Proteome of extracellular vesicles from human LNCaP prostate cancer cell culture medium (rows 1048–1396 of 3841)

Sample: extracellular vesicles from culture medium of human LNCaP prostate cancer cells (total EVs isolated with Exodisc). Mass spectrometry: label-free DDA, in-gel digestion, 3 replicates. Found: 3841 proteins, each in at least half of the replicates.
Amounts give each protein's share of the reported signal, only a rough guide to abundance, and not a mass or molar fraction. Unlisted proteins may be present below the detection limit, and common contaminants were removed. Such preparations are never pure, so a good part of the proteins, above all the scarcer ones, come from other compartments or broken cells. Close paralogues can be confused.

gene_name	share (ppm)	annotated_in
GRHL2	81	nucleus and membrane
PCBP1	81	nucleus and cytoplasm
RAB25	81	cell membrane and cytoplasmic vesicle
DDX39B	81	nucleus and cytoplasm
DHODH	81	mitochondrion
SHTN1	81	perikaryon and cell projection
THBS1	81	secreted and cell surface
APP	80	cell membrane and membrane
MRPL37	80	mitochondrion
SNTB2	80	membrane and cytoplasmic vesicle
ACAT2	80	cytoplasm and cytosol
NDUFV1	80	mitochondrion
RAB3D	80	cell membrane
FAM50A	80	nucleus
SMC1A	80	nucleus and chromosome
ATP6V1D	80	membrane and cytoplasmic vesicle
LANCL1	79	cytoplasm and cell membrane
ARHGDIA	79	cytoplasm
FAF2	79	cytoplasm and lipid droplet
NEDD4L	79	cytoplasm and Golgi
CTTN	79	cytoplasm and cytoskeleton
SRPRA	79	endoplasmic reticulum
UQCRFS1	79	mitochondrion
PITRM1	78	mitochondrion
ATP6V0D1	78	membrane and lysosome
TCAF1	78	cell membrane
GNL3	78	nucleus and nucleolus
GOT1	78	cytoplasm
CTR9	78	nucleus
HSPE1	77	mitochondrion
SNRNP70	77	nucleus and nucleoplasm
LAMB1	77	secreted and extracellular space
LETM1	77	mitochondrion
LYRM7	77	mitochondrion
PDXDC1	77	
NES	77	
GLIPR2	77	Golgi
ABCF1	77	cytoplasm and nucleus
DYNC1I2	77	cytoplasm and cytoskeleton
RPS8	76	cytoplasm and membrane
NIPSNAP3A	76	cytoplasm and cytosol
WARS1	76	cytoplasm
CYB5R3	76	endoplasmic reticulum and mitochondrion
ALDH2	76	mitochondrion
NDUFS2	76	mitochondrion
DHFR	76	mitochondrion and cytoplasm
CRYZL1	75	early endosome
GBE1	75	
TTYH2	75	cell membrane
ALDH5A1	75	mitochondrion
TXN	75	nucleus and cytoplasm
CCDC47	75	endoplasmic reticulum and rough endoplasmic reticulum membrane
TXNDC5	75	endoplasmic reticulum
POTEI	75	
LIMCH1	75	cytoplasm and cytoskeleton
PPP2R5D	74	cytoplasm and nucleus
NIPSNAP1	74	mitochondrion
SNRPF	74	cytoplasm and cytosol
YIPF6	74	Golgi
POR	74	endoplasmic reticulum
ITPR1	74	endoplasmic reticulum and cytoplasmic vesicle
EVA1B	74	membrane
RAB5B	74	cell membrane and early endosome membrane
PLA2G7	73	secreted and extracellular space
LTA4H	73	cytoplasm
PRKAG1	73	
UBE3A	73	cytoplasm and nucleus
ALDH1A3	73	cytoplasm
PCYT2	73	
ELOB	73	nucleus
COMMD3	73	cytoplasm and nucleus
LRP6	73	cell membrane and endoplasmic reticulum
DDOST	73	endoplasmic reticulum
GSDMA	73	cytoplasm and perinuclear region
TPP1	73	lysosome and melanosome
PKP3	73	nucleus and cell junction
VPS29	72	cytoplasm and membrane
GMPPB	72	cytoplasm
SRPRB	72	endoplasmic reticulum
SNRPD1	72	cytoplasm and cytosol
RUFY1	72	early endosome membrane
LRRC47	72	
MOGS	72	endoplasmic reticulum
IARS2	72	mitochondrion
RPL13A	72	cytoplasm
PTPN11	72	cytoplasm and nucleus
CAMK2G	71	sarcoplasmic reticulum membrane
TSKU	71	secreted
ACTR1B	71	cytoplasm and cytoskeleton
HNRNPAB	71	nucleus and cytoplasm
TFG	71	endoplasmic reticulum
ARHGAP1	71	cytoplasm
MAPKAPK3	71	nucleus and cytoplasm
ERMP1	71	endoplasmic reticulum
LSS	71	endoplasmic reticulum
KDM1A	71	nucleus and chromosome
SLC7A5	71	apical cell membrane and cell membrane
RPL5	70	cytoplasm and nucleus
NRDC	70	mitochondrion and cell projection
TST	70	mitochondrion
RCC1	70	nucleus and chromosome
EIF3H	70	cytoplasm
ELMO2	70	cytoplasm and cytosol
ARL8B	70	late endosome membrane and lysosome
RPTOR	70	lysosome and cytoplasm
EIF2A	69	
MCM5	69	nucleus and chromosome
SCP2	69	peroxisome and cytoplasm
CSTF3	69	nucleus
OXSR1	69	cytoplasm
LMAN1	69	endoplasmic reticulum and Golgi
PBDC1	69	
CCAR1	69	cytoplasm and perinuclear region
SQSTM1	69	cytoplasmic vesicle and autophagosome
PPT1	69	lysosome and secreted
PUF60	68	nucleus
RPL26L1	68	
GK	68	mitochondrion and nucleus
TTN	68	cytoplasm and nucleus
PNP	68	cytoplasm
H2AC21	68	nucleus and chromosome
EXOC4	68	midbody and midbody ring
HMGB3	67	nucleus and chromosome
MAT2A	67	
CYFIP1	67	cytoplasm and perinuclear region
ATG7	67	cytoplasm and preautophagosomal structure
PTPN23	67	nucleus and cytoplasm
WDR77	67	nucleus and cytoplasm
PPM1G	67	cytoplasm and membrane
CAPRIN1	67	cytoplasm and cytoplasmic ribonucleoprotein granule
LAMP2	67	lysosome and endosome membrane
MPST	67	cytoplasm and mitochondrion
THADA	67	
SHMT1	67	cytoplasm
CORO1B	67	cytoplasm and cytoskeleton
ALDH18A1	66	mitochondrion
PDCD4	66	nucleus and cytoplasm
RAD50	66	nucleus and chromosome
GYG1	66	cytoplasm and nucleus
PPIE	66	nucleus
NUP107	65	nucleus and nuclear pore complex
TMPO	65	nucleus and chromosome
HEXA	65	lysosome
TPP2	65	cytoplasm and nucleus
ALDH6A1	65	mitochondrion
SEC16A	65	endoplasmic reticulum and Golgi
RPL3	65	nucleus and nucleolus
HK2	65	mitochondrion and cytoplasm
RPL27A	65	cytoplasm
MCM4	65	nucleus and chromosome
KIAA1217	65	cytoplasm and cytoskeleton
NEK9	64	cytoplasm and nucleus
TIPRL	64	cytoplasm
SLC25A6	64	mitochondrion and membrane
CPT1A	64	mitochondrion
DIP2C	64	
SERPINA12	64	secreted
LYPLA1	64	cytoplasm and cell membrane
EXOSC4	64	cytoplasm and nucleus
TUBB4A	64	cytoplasm and cytoskeleton
MRPL39	64	mitochondrion
DIP2B	64	cell projection and dendrite
PSME2	63	
QSOX2	63	membrane and secreted
FKBP5	63	cytoplasm and nucleus
ACBD3	63	Golgi and mitochondrion
CTPS1	63	cytoplasm and cytosol
U2SURP	63	nucleus
MRTO4	63	nucleus and nucleolus
SEC23A	63	cytoplasmic vesicle and copii-coated vesicle membrane
COLGALT1	63	endoplasmic reticulum
SRP68	63	cytoplasm and nucleus
NOMO2	63	endoplasmic reticulum
LSM12	63	cytoplasm
RAB1B	63	cytoplasm and membrane
ENTPD6	62	Golgi and secreted
EFNA5	62	cell membrane and membrane
HIBCH	62	mitochondrion
SMS	62	
BZW2	62	cytoplasm
GMPPA	62	cytoplasm
THOP1	61	cytoplasm
GSTP1	61	cytoplasm and mitochondrion
LAMC2	61	secreted and extracellular space
NAP1L4	61	nucleus and cytoplasm
RAB5A	61	cell membrane and early endosome membrane
ADSS2	61	cytoplasm and mitochondrion
ZNG1A	61	nucleus
AK1	61	cytoplasm
AK4	61	mitochondrion
SFXN1	61	mitochondrion
EIF4G2	61	
COL4A5	61	secreted and extracellular space
YWHAH	61	
VCPIP1	61	nucleus and cytoplasm
AK2	60	mitochondrion
PRSS23	60	secreted
RBM12	60	nucleus
SEC24A	60	cytoplasmic vesicle and copii-coated vesicle membrane
STX12	60	endosome membrane and Golgi
COMT	60	cytoplasm and cell membrane
SRSF3	60	nucleus and cytoplasm
NAGK	60	
PRUNE2	59	cytoplasm
DNAJB1	59	cytoplasm and nucleus
MRE11	59	nucleus and chromosome
SRSF5	59	nucleus
MAK16	59	nucleus and nucleolus
U2AF2	59	nucleus
IVD	59	mitochondrion
DTYMK	59	
ROCK2	59	cytoplasm and cell membrane
P3H1	59	endoplasmic reticulum and secreted
STAT3	59	cytoplasm and nucleus
CTBP2	58	nucleus and synapse
ABCC1	58	cell membrane and basolateral cell membrane
SUGP2	58	nucleus
BIRC6	58	Golgi and endosome
UTP25	58	nucleus and nucleolus
GLA	58	lysosome
RPS23	58	cytoplasm and cytosol
PKP1	58	cell junction and desmosome
UBFD1	58	
NCBP1	58	nucleus and cytoplasm
NT5DC1	57	
PLEKHB1	57	membrane and cytoplasm
LUC7L3	57	nucleus
PTCD3	57	mitochondrion
GLRX3	57	cytoplasm and cytosol
NUP210	57	nucleus and nuclear pore complex
UBE2K	57	cytoplasm
BYSL	57	cytoplasm and nucleus
HS6ST1	57	membrane
SERPINI1	57	secreted and cytoplasmic vesicle
PMVK	57	cytoplasm and cytosol
PTPA	57	cytoplasm and nucleus
PDE12	57	mitochondrion
RPS26	57	cytoplasm and cytosol
RPL13	57	cytoplasm
VDAC3	57	mitochondrion and membrane
ARL1	56	Golgi and membrane
SRSF10	56	nucleus and cytoplasm
UBAP2L	56	nucleus and chromosome
LCN2	56	secreted and cytoplasmic granule lumen
MTREX	56	nucleus and nucleoplasm
PSME1	56	
VPS13C	56	mitochondrion and lipid droplet
TBC1D15	55	cytoplasm
FAM169A	55	nucleus
CAPZA2	55	
GOLGA4	55	cytoplasm and Golgi
RPL31	55	cytoplasm
RFC4	55	nucleus
RTRAF	55	nucleus and cytoplasm
NDRG2	55	cytoplasm and perinuclear region
UACA	55	nucleus and cytoplasm
USP47	55	cytoplasm
AAAS	55	nucleus and nuclear pore complex
DNPH1	54	cytoplasm and nucleus
PLTP	54	secreted and nucleus
NT5DC2	54	cytoplasm
PDCD11	54	nucleus and nucleolus
ABCC4	54	basolateral cell membrane and apical cell membrane
SLCO4A1	54	cell membrane
TRIM25	54	cytoplasm and stress granule
TPM3	54	cytoplasm and cytoskeleton
KIFBP	54	cytoplasm and cytoskeleton
RANBP9	53	cytoplasm and nucleus
MPZL1	53	membrane
NRAS	53	cell membrane and Golgi
REEP5	53	endoplasmic reticulum and sarcoplasmic reticulum membrane
TRNT1	53	mitochondrion and cytoplasm
FUS	53	nucleus
STK39	53	cytoplasm and nucleus
RPS10	53	cytoplasm and nucleus
TUBB3	53	cytoplasm and cytoskeleton
PICALM	53	cell membrane and membrane
DNAJB11	53	endoplasmic reticulum
VWA1	53	secreted and extracellular space
ABCF2	52	
UMPS	52	
LGALS3	52	cytoplasm and nucleus
LNPEP	52	cell membrane and secreted
NOP2	52	nucleus and nucleolus
HECTD3	52	cytoplasm and perinuclear region
SNRPA1	52	nucleus
ADH5	52	cytoplasm
VPS4A	52	late endosome membrane and midbody
SNX5	52	endosome and early endosome
G3BP1	52	cytoplasm and cytosol
UBE2V1	52	nucleus
RPL27	52	cytoplasm and cytosol
MRPL4	52	mitochondrion
STRN3	51	cytoplasm and membrane
BCKDHA	51	mitochondrion
RBM25	51	nucleus and cytoplasm
SAR1B	51	endoplasmic reticulum and Golgi
SUB1	51	nucleus
TSNAX	51	cytoplasm and perinuclear region
MMUT	51	mitochondrion and cytoplasm
PTGES3	51	cytoplasm
SDSL	51	
POLA1	51	nucleus and cytoplasm
PDIA5	50	endoplasmic reticulum
CTSZ	50	lysosome
RNH1	50	cytoplasm and nucleus
FOXK1	50	nucleus and cytoplasm
PON1	50	secreted and extracellular space
CPOX	50	mitochondrion
ITPR3	50	endoplasmic reticulum and cytoplasmic vesicle
EIF2B1	50	cytoplasm and cytosol
NKRF	50	nucleus and nucleolus
ARF5	50	Golgi and cytoplasm
FKBP9	50	endoplasmic reticulum
PDS5B	50	nucleus
ITGAV	50	cell membrane and cell junction
ANKHD1	50	cytoplasm
NAA25	50	cytoplasm
RABAC1	50	cell membrane and cytoplasm
KPNA3	49	cytoplasm and nucleus
ARHGEF18	49	cytoplasm and cytoskeleton
AVL9	49	recycling endosome and membrane
ARPC1A	49	cytoplasm and cytoskeleton
CST3	49	secreted
PLPP1	49	cell membrane and apical cell membrane
MYBBP1A	49	cytoplasm and nucleus
ERCC2	49	nucleus and cytoplasm
AR	49	nucleus and cytoplasm
NCCRP1	49	cytoplasm
HECTD1	49	
HDGF	49	nucleus and cytoplasm
ATP13A1	49	endoplasmic reticulum
SNRPD3	49	cytoplasm and cytosol
AARSD1	48	cytoplasm
EIF3G	48	cytoplasm and nucleus
ATP6V1C1	48	cytoplasmic vesicle and secretory vesicle
NUDC	48	cytoplasm and cytoskeleton
DPP9	48	cytoplasm and cytosol
ERAP1	48	endoplasmic reticulum
SAA4	48	secreted
THOC2	48	nucleus and cytoplasm
TARDBP	48	nucleus and cytoplasm
CBX5	48	nucleus and chromosome
PPP4R3A	48	cytoplasm and cytoskeleton
MAPK14	48	cytoplasm and nucleus
MRPS7	48	mitochondrion
TMPRSS2	48	cell membrane and secreted
PABPC4	48	cytoplasm
ACAA1	48	peroxisome